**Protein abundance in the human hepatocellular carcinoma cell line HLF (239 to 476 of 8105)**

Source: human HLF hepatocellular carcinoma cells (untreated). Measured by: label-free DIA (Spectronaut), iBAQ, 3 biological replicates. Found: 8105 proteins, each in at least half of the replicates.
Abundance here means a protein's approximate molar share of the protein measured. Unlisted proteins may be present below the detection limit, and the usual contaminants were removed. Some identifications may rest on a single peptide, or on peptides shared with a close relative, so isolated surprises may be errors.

| rank | gene | accession | description | abundance (%) |
| --- | --- | --- | --- | --- |
| 239 | SRSF7 | Q16629 | Serine/arginine-rich splicing factor 7 | 0.07 |
| 240 | GDI2 | P50395 | Rab GDP dissociation inhibitor beta | 0.07 |
| 241 | CAPZA1 | P52907 | F-actin-capping protein subunit alpha-1 | 0.07 |
| 242 | HNRNPM | P52272 | Heterogeneous nuclear ribonucleoprotein M | 0.07 |
| 243 | SFPQ | P23246 | Splicing factor, proline- and glutamine-rich | 0.069 |
| 244 | DSTN | P60981 | Destrin | 0.069 |
| 245 | SNRPD1 | P62314 | Small nuclear ribonucleoprotein Sm D1 | 0.068 |
| 246 | ACTBL2 | Q562R1 | Beta-actin-like protein 2 | 0.068 |
| 247 | RPL36AL | Q969Q0 | Ribosomal protein eL42-like | 0.068 |
| 248 | JPT2 | Q9H910 | Jupiter microtubule associated homolog 2 | 0.067 |
| 249 | CAPZB | P47756 | F-actin-capping protein subunit beta | 0.067 |
| 250 | CAP1 | Q01518 | Adenylyl cyclase-associated protein 1 | 0.067 |
| 251 | HSPB1 | P04792 | Heat shock protein beta-1 | 0.066 |
| 252 | HMGA1 | P17096 | High mobility group protein HMG-I/HMG-Y | 0.066 |
| 253 | FABP5 | Q01469 | Fatty acid-binding protein 5 | 0.065 |
| 254 | CCT7 | Q99832 | T-complex protein 1 subunit eta | 0.065 |
| 255 | PRDX3 | P30048 | Thioredoxin-dependent peroxide reductase, mitochondrial | 0.064 |
| 256 | RANBP1 | P43487 | Ran-specific GTPase-activating protein | 0.064 |
| 257 | TRIM28 | Q13263 | Transcription intermediary factor 1-beta | 0.064 |
| 258 | ST13 | P50502 | Hsc70-interacting protein | 0.064 |
| 259 | SUB1 | P53999 | Activated RNA polymerase II transcriptional coactivator p15 | 0.064 |
| 260 | RAB7A | P51149 | Ras-related protein Rab-7a | 0.063 |
| 261 | CCT5 | P48643 | T-complex protein 1 subunit epsilon | 0.063 |
| 262 | FASN | P49327 | Fatty acid synthase | 0.062 |
| 263 | G3BP1 | Q13283 | Ras GTPase-activating protein-binding protein 1 | 0.062 |
| 264 | RPL18A | Q02543 | Large ribosomal subunit protein eL20 | 0.061 |
| 265 | GLO1 | Q04760 | Lactoylglutathione lyase | 0.06 |
| 266 | KPNA2 | P52292 | Importin subunit alpha-1 | 0.06 |
| 267 | RAB11A | P62491 | Ras-related protein Rab-11A | 0.06 |
| 268 | PSMA1 | P25786 | Proteasome subunit alpha type-1 | 0.06 |
| 269 | TPT1 | P13693 | Translationally-controlled tumor protein | 0.059 |
| 270 | CS | O75390 | Citrate synthase, mitochondrial | 0.059 |
| 271 | CLTC | Q00610 | Clathrin heavy chain 1 | 0.059 |
| 272 | HINT1 | P49773 | Adenosine 5'-monophosphoramidase HINT1 | 0.059 |
| 273 | BOLA2 | Q9H3K6 | BolA-like protein 2 | 0.057 |
| 274 | ACTG1 | P63261 | Actin, cytoplasmic 2 | 0.056 |
| 275 | TMPO | P42167 | Lamina-associated polypeptide 2, isoforms beta/gamma | 0.056 |
| 276 | HNRNPA3 | P51991 | Heterogeneous nuclear ribonucleoprotein A3 | 0.056 |
| 277 | PTGES3 | Q15185 | Prostaglandin E synthase 3 | 0.056 |
| 278 | TUFM | P49411 | Elongation factor Tu, mitochondrial | 0.056 |
| 279 | PGD | P52209 | 6-phosphogluconate dehydrogenase, decarboxylating | 0.055 |
| 280 | ATP5MG | O75964 | ATP synthase F(0) complex subunit g, mitochondrial | 0.055 |
| 281 | HSP90B2P | Q58FF3 | Putative endoplasmin-like protein | 0.055 |
| 282 | DDX3X | O00571 | ATP-dependent RNA helicase DDX3X | 0.054 |
| 283 | ANP32B | Q92688 | Acidic leucine-rich nuclear phosphoprotein 32 family member B | 0.054 |
| 284 | CACYBP | Q9HB71 | Calcyclin-binding protein | 0.054 |
| 285 | PDCD5 | O14737 | Programmed cell death protein 5 | 0.053 |
| 286 | UBA1 | P22314 | Ubiquitin-like modifier-activating enzyme 1 | 0.053 |
| 287 | HNRNPF | P52597 | Heterogeneous nuclear ribonucleoprotein F | 0.053 |
| 288 | FAU | P62861 | Ubiquitin-like FUBI-ribosomal protein eS30 fusion protein | 0.053 |
| 289 | CANX | P27824 | Calnexin | 0.053 |
| 290 | PPME1 | Q9Y570 | Protein phosphatase methylesterase 1 | 0.052 |
| 291 | SEC22B | O75396 | Vesicle-trafficking protein SEC22b | 0.052 |
| 292 | XRCC5 | P13010 | X-ray repair cross-complementing protein 5 | 0.052 |
| 293 | MACROH2A1 | O75367 | Core histone macro-H2A.1 | 0.052 |
| 294 | ACTN4 | O43707 | Alpha-actinin-4 | 0.052 |
| 295 | KPNB1 | Q14974 | Importin subunit beta-1 | 0.052 |
| 296 | RPS27 | P42677 | Small ribosomal subunit protein eS27 | 0.051 |
| 297 | UBE2L3 | P68036 | Ubiquitin-conjugating enzyme E2 L3 | 0.051 |
| 298 | PTBP1 | P26599 | Polypyrimidine tract-binding protein 1 | 0.051 |
| 299 | PLA2G12B | Q9BX93 | Group XIIB secretory phospholipase A2-like protein | 0.051 |
| 300 | ATP5ME | P56385 | ATP synthase F(0) complex subunit e, mitochondrial | 0.05 |
| 301 | CAVIN1 | Q6NZI2 | Caveolae-associated protein 1 | 0.05 |
| 302 | TALDO1 | P37837 | Transaldolase | 0.05 |
| 303 | PSMA5 | P28066 | Proteasome subunit alpha type-5 | 0.05 |
| 304 | GNG12 | Q9UBI6 | Guanine nucleotide-binding protein G(I)/G(S)/G(O) subunit gamma-12 | 0.05 |
| 305 | EIF2S3 | P41091 | Eukaryotic translation initiation factor 2 subunit 3 | 0.049 |
| 306 | ATP5PO | P48047 | ATP synthase peripheral stalk subunit OSCP, mitochondrial | 0.049 |
| 307 | CTSD | P07339 | Cathepsin D | 0.048 |
| 308 | MYL6 | P60660 | Myosin light polypeptide 6 | 0.048 |
| 309 | GANAB | Q14697 | Neutral alpha-glucosidase AB | 0.048 |
| 310 | PTMS | P20962 | Parathymosin | 0.048 |
| 311 | TXNDC17 | Q9BRA2 | Thioredoxin domain-containing protein 17 | 0.048 |
| 312 | TXN | P10599 | Thioredoxin | 0.047 |
| 313 | KRT19 | P08727 | Keratin, type I cytoskeletal 19 | 0.047 |
| 314 | KRT7 | P08729 | Keratin, type II cytoskeletal 7 | 0.047 |
| 315 | SOD1 | P00441 | Superoxide dismutase [Cu-Zn] | 0.046 |
| 316 | HSPA4 | P34932 | Heat shock 70 kDa protein 4 | 0.046 |
| 317 | APRT | P07741 | Adenine phosphoribosyltransferase | 0.046 |
| 318 | ILF3 | Q12906 | Interleukin enhancer-binding factor 3 | 0.046 |
| 319 | HNRNPL | P14866 | Heterogeneous nuclear ribonucleoprotein L | 0.045 |
| 320 | SRSF6 | Q13247 | Serine/arginine-rich splicing factor 6 | 0.045 |
| 321 | PRDX5 | P30044 | Peroxiredoxin-5, mitochondrial | 0.045 |
| 322 | UBE2I | P63279 | SUMO-conjugating enzyme UBC9 | 0.045 |
| 323 | HMGB3 | O15347 | High mobility group protein B3 | 0.045 |
| 324 | RBBP4 | Q09028 | Histone-binding protein RBBP4 | 0.045 |
| 325 | PFKP | Q01813 | ATP-dependent 6-phosphofructokinase, platelet type | 0.045 |
| 326 | H1-2 | P16403 | Histone H1.2 | 0.045 |
| 327 | CBX3 | Q13185 | Chromobox protein homolog 3 | 0.045 |
| 328 | PPP2R1A | P30153 | Serine/threonine-protein phosphatase 2A 65 kDa regulatory subunit A alpha isoform | 0.045 |
| 329 | VAPA | Q9P0L0 | Vesicle-associated membrane protein-associated protein A | 0.044 |
| 330 | EIF4B | P23588 | Eukaryotic translation initiation factor 4B | 0.044 |
| 331 | PLIN3 | O60664 | Perilipin-3 | 0.043 |
| 332 | EIF2S1 | P05198 | Eukaryotic translation initiation factor 2 subunit 1 | 0.043 |
| 333 | YWHAH | Q04917 | 14-3-3 protein eta | 0.043 |
| 334 | SH3BGRL3 | Q9H299 | SH3 domain-binding glutamic acid-rich-like protein 3 | 0.043 |
| 335 | ARPC4 | P59998 | Actin-related protein 2/3 complex subunit 4 | 0.043 |
| 336 | PPA1 | Q15181 | Inorganic pyrophosphatase | 0.042 |
| 337 | MVP | Q14764 | Major vault protein | 0.042 |
| 338 | SRP14 | P37108 | Signal recognition particle 14 kDa protein | 0.042 |
| 339 | TXNDC5 | Q8NBS9 | Thioredoxin domain-containing protein 5 | 0.041 |
| 340 | PKLR | P30613 | Pyruvate kinase PKLR | 0.041 |
| 341 | TAGLN | Q01995 | Transgelin | 0.041 |
| 342 | NME1 | P15531 | Nucleoside diphosphate kinase A | 0.041 |
| 343 | PDIA4 | P13667 | Protein disulfide-isomerase A4 | 0.041 |
| 344 | PSMD11 | O00231 | 26S proteasome non-ATPase regulatory subunit 11 | 0.041 |
| 345 | SERPINE1 | P05121 | Plasminogen activator inhibitor 1 | 0.041 |
| 346 | EIF3F | O00303 | Eukaryotic translation initiation factor 3 subunit F | 0.041 |
| 347 | SARNP | P82979 | SAP domain-containing ribonucleoprotein | 0.04 |
| 348 | NUDC | Q9Y266 | Nuclear migration protein nudC | 0.04 |
| 349 | MSN | P26038 | Moesin | 0.04 |
| 350 | KHDRBS1 | Q07666 | KH domain-containing, RNA-binding, signal transduction-associated protein 1 | 0.039 |
| 351 | EIF4H | Q15056 | Eukaryotic translation initiation factor 4H | 0.039 |
| 352 | SSBP1 | Q04837 | Single-stranded DNA-binding protein, mitochondrial | 0.039 |
| 353 | RBMX | P38159 | RNA-binding motif protein, X chromosome | 0.039 |
| 354 | NAP1L4 | Q99733 | Nucleosome assembly protein 1-like 4 | 0.039 |
| 355 | RAP1B | P61224 | Ras-related protein Rap-1b | 0.039 |
| 356 | SNRNP70 | P08621 | U1 small nuclear ribonucleoprotein 70 kDa | 0.038 |
| 357 | CAPNS1 | P04632 | Calpain small subunit 1 | 0.038 |
| 358 | DPYSL2 | Q16555 | Dihydropyrimidinase-related protein 2 | 0.038 |
| 359 | FUBP1 | Q96AE4 | Far upstream element-binding protein 1 | 0.038 |
| 360 | CPNE1 | Q99829 | Copine-1 | 0.038 |
| 361 | SERBP1 | Q8NC51 | SERPINE1 mRNA-binding protein 1 | 0.037 |
| 362 | NEDD8 | Q15843 | Ubiquitin-like protein NEDD8 | 0.037 |
| 363 | PRKCSH | P14314 | Glucosidase 2 subunit beta | 0.037 |
| 364 | MATR3 | P43243 | Matrin-3 | 0.037 |
| 365 | CORO1C | Q9ULV4 | Coronin-1C | 0.037 |
| 366 | MAT2A | P31153 | S-adenosylmethionine synthase isoform type-2 | 0.037 |
| 367 | FLNB | O75369 | Filamin-B | 0.037 |
| 368 | XPNPEP3 | Q9NQH7 | Xaa-Pro aminopeptidase 3 | 0.037 |
| 369 | EIF3A | Q14152 | Eukaryotic translation initiation factor 3 subunit A | 0.037 |
| 370 | MAGEA4 | P43358 | Melanoma-associated antigen 4 | 0.037 |
| 371 | CDV3 | Q9UKY7 | Protein CDV3 homolog | 0.036 |
| 372 | ETFB | P38117 | Electron transfer flavoprotein subunit beta | 0.036 |
| 373 | SEPTIN2 | Q15019 | Septin-2 | 0.036 |
| 374 | CNN2 | Q99439 | Calponin-2 | 0.036 |
| 375 | U2AF2 | P26368 | Splicing factor U2AF 65 kDa subunit | 0.036 |
| 376 | GOT2 | P00505 | Aspartate aminotransferase, mitochondrial | 0.036 |
| 377 | SERPINH1 | P50454 | Serpin H1 | 0.036 |
| 378 | EFTUD2 | Q15029 | 116 kDa U5 small nuclear ribonucleoprotein component | 0.036 |
| 379 | EZR | P15311 | Ezrin | 0.036 |
| 380 | GPI | P06744 | Glucose-6-phosphate isomerase | 0.036 |
| 381 | EIF4A3 | P38919 | Eukaryotic initiation factor 4A-III | 0.036 |
| 382 | CTTN | Q14247 | Src substrate cortactin | 0.036 |
| 383 | PSMA4 | P25789 | Proteasome subunit alpha type-4 | 0.036 |
| 384 | RPN1 | P04843 | Dolichyl-diphosphooligosaccharide--protein glycosyltransferase subunit 1 | 0.036 |
| 385 | ANXA6 | P08133 | Annexin A6 | 0.035 |
| 386 | ACAT1 | P24752 | Acetyl-CoA acetyltransferase, mitochondrial | 0.035 |
| 387 | HSD17B10 | Q99714 | 3-hydroxyacyl-CoA dehydrogenase type-2 | 0.035 |
| 388 | DDT | P30046 | D-dopachrome decarboxylase | 0.035 |
| 389 | MYL6B | P14649 | Myosin light chain 6B | 0.035 |
| 390 | LMNB1 | P20700 | Lamin-B1 | 0.035 |
| 391 | NUTF2 | P61970 | Nuclear transport factor 2 | 0.035 |
| 392 | PCBD1 | P61457 | Pterin-4-alpha-carbinolamine dehydratase | 0.035 |
| 393 | HNRNPAB | Q99729 | Heterogeneous nuclear ribonucleoprotein A/B | 0.035 |
| 394 | SRP9 | P49458 | Signal recognition particle 9 kDa protein | 0.034 |
| 395 | PSMC5 | P62195 | 26S proteasome regulatory subunit 8 | 0.034 |
| 396 | ARPC3 | O15145 | Actin-related protein 2/3 complex subunit 3 | 0.034 |
| 397 | NUP205 | Q92621 | Nuclear pore complex protein Nup205 | 0.034 |
| 398 | APEX1 | P27695 | DNA repair nuclease/redox regulator APEX1 | 0.034 |
| 399 | ILF2 | Q12905 | Interleukin enhancer-binding factor 2 | 0.034 |
| 400 | HNRNPDL | O14979 | Heterogeneous nuclear ribonucleoprotein D-like | 0.034 |
| 401 | PRMT1 | Q99873 | Protein arginine N-methyltransferase 1 | 0.034 |
| 402 | ZYX | Q15942 | Zyxin | 0.033 |
| 403 | ANXA11 | P50995 | Annexin A11 | 0.033 |
| 404 | PHGDH | O43175 | D-3-phosphoglycerate dehydrogenase | 0.033 |
| 405 | CSE1L | P55060 | Exportin-2 | 0.033 |
| 406 | DDX21 | Q9NR30 | Nucleolar RNA helicase 2 | 0.033 |
| 407 | RUVBL2 | Q9Y230 | RuvB-like 2 | 0.033 |
| 408 | ELAVL1 | Q15717 | ELAV-like protein 1 | 0.033 |
| 409 | CAPRIN1 | Q14444 | Caprin-1 | 0.033 |
| 410 | RCC1 | P18754 | Regulator of chromosome condensation | 0.033 |
| 411 | PSMC3 | P17980 | 26S proteasome regulatory subunit 6A | 0.032 |
| 412 | PSMA6 | P60900 | Proteasome subunit alpha type-6 | 0.032 |
| 413 | AK2 | P54819 | Adenylate kinase 2, mitochondrial | 0.032 |
| 414 | CNDP2 | Q96KP4 | Cytosolic non-specific dipeptidase | 0.032 |
| 415 | ITGB1 | P05556 | Integrin beta-1 | 0.032 |
| 416 | ALYREF | Q86V81 | THO complex subunit 4 | 0.032 |
| 417 | FKBP3 | Q00688 | Peptidyl-prolyl cis-trans isomerase FKBP3 | 0.032 |
| 418 | RUVBL1 | Q9Y265 | RuvB-like 1 | 0.032 |
| 419 | PSMC2 | P35998 | 26S proteasome regulatory subunit 7 | 0.032 |
| 420 | ANP32A | P39687 | Acidic leucine-rich nuclear phosphoprotein 32 family member A | 0.032 |
| 421 | PRDX4 | Q13162 | Peroxiredoxin-4 | 0.032 |
| 422 | PDAP1 | Q13442 | 28 kDa heat- and acid-stable phosphoprotein | 0.032 |
| 423 | YWHAG | P61981 | 14-3-3 protein gamma | 0.032 |
| 424 | LSM3 | P62310 | U6 snRNA-associated Sm-like protein LSm3 | 0.032 |
| 425 | DYNLL1 | P63167 | Dynein light chain 1, cytoplasmic | 0.032 |
| 426 | PDLIM1 | O00151 | PDZ and LIM domain protein 1 | 0.031 |
| 427 | ESD | P10768 | S-formylglutathione hydrolase | 0.031 |
| 428 | PSMC6 | P62333 | 26S proteasome regulatory subunit 10B | 0.031 |
| 429 | PSMB6 | P28072 | Proteasome subunit beta type-6 | 0.031 |
| 430 | PSMB1 | P20618 | Proteasome subunit beta type-1 | 0.031 |
| 431 | HPRT1 | P00492 | Hypoxanthine-guanine phosphoribosyltransferase | 0.031 |
| 432 | GLRX3 | O76003 | Glutaredoxin-3 | 0.031 |
| 433 | RTCB | Q9Y3I0 | RNA-splicing ligase RtcB homolog | 0.031 |
| 434 | SQOR | Q9Y6N5 | Sulfide:quinone oxidoreductase, mitochondrial | 0.031 |
| 435 | DDOST | P39656 | Dolichyl-diphosphooligosaccharide--protein glycosyltransferase 48 kDa subunit | 0.031 |
| 436 | PLEC | Q15149 | Plectin | 0.031 |
| 437 | ATP5PD | O75947 | ATP synthase peripheral stalk subunit d, mitochondrial | 0.031 |
| 438 | UBE2K | P61086 | Ubiquitin-conjugating enzyme E2 K | 0.03 |
| 439 | PSME3 | P61289 | Proteasome activator complex subunit 3 | 0.03 |
| 440 | HNRNPH3 | P31942 | Heterogeneous nuclear ribonucleoprotein H3 | 0.03 |
| 441 | TYMS | P04818 | Thymidylate synthase | 0.03 |
| 442 | ACP1 | P24666 | Low molecular weight phosphotyrosine protein phosphatase | 0.03 |
| 443 | AARS1 | P49588 | Alanine--tRNA ligase, cytoplasmic | 0.03 |
| 444 | RARS1 | P54136 | Arginine--tRNA ligase, cytoplasmic | 0.03 |
| 445 | ACTR2 | P61160 | Actin-related protein 2 | 0.03 |
| 446 | SNX3 | O60493 | Sorting nexin-3 | 0.03 |
| 447 | FLNC | Q14315 | Filamin-C | 0.03 |
| 448 | SAR1A | Q9NR31 | Small COPII coat GTPase SAR1A | 0.03 |
| 449 | TUBB3 | Q13509 | Tubulin beta-3 chain | 0.03 |
| 450 | RNH1 | P13489 | Ribonuclease inhibitor | 0.03 |
| 451 | MAP4 | P27816 | Microtubule-associated protein 4 | 0.03 |
| 452 | DHX9 | Q08211 | ATP-dependent RNA helicase A | 0.029 |
| 453 | STRAP | Q9Y3F4 | Serine-threonine kinase receptor-associated protein | 0.029 |
| 454 | DUT | P33316 | Deoxyuridine 5'-triphosphate nucleotidohydrolase, mitochondrial | 0.029 |
| 455 | PSMB2 | P49721 | Proteasome subunit beta type-2 | 0.029 |
| 456 | UBE2D2 | P62837 | Ubiquitin-conjugating enzyme E2 D2 | 0.029 |
| 457 | EIF3G | O75821 | Eukaryotic translation initiation factor 3 subunit G | 0.029 |
| 458 | LMNB2 | Q03252 | Lamin-B2 | 0.029 |
| 459 | ATP1A1 | P05023 | Sodium/potassium-transporting ATPase subunit alpha-1 | 0.029 |
| 460 | SSR4 | P51571 | Translocon-associated protein subunit delta | 0.029 |
| 461 | ARCN1 | P48444 | Coatomer subunit delta | 0.029 |
| 462 | ATP5MF | P56134 | ATP synthase F(0) complex subunit f, mitochondrial | 0.029 |
| 463 | HADHB | P55084 | Trifunctional enzyme subunit beta, mitochondrial | 0.029 |
| 464 | EIF2S2 | P20042 | Eukaryotic translation initiation factor 2 subunit 2 | 0.029 |
| 465 | EIF3B | P55884 | Eukaryotic translation initiation factor 3 subunit B | 0.029 |
| 466 | PSMA2 | P25787 | Proteasome subunit alpha type-2 | 0.029 |
| 467 | HMGN3 | Q15651 | High mobility group nucleosome-binding domain-containing protein 3 | 0.029 |
| 468 | PSME1 | Q06323 | Proteasome activator complex subunit 1 | 0.028 |
| 469 | ALDOC | P09972 | Fructose-bisphosphate aldolase C | 0.028 |
| 470 | MCM5 | P33992 | DNA replication licensing factor MCM5 | 0.028 |
| 471 | PPP2CB | P62714 | Serine/threonine-protein phosphatase 2A catalytic subunit beta isoform | 0.028 |
| 472 | DDX17 | Q92841 | Probable ATP-dependent RNA helicase DDX17 | 0.028 |
| 473 | RBPMS | Q93062 | RNA-binding protein with multiple splicing | 0.028 |
| 474 | DCTN2 | Q13561 | Dynactin subunit 2 | 0.028 |
| 475 | TMA7 | Q9Y2S6 | Translation machinery-associated protein 7 | 0.028 |
| 476 | TPM3 | P06753 | Tropomyosin alpha-3 chain | 0.028 |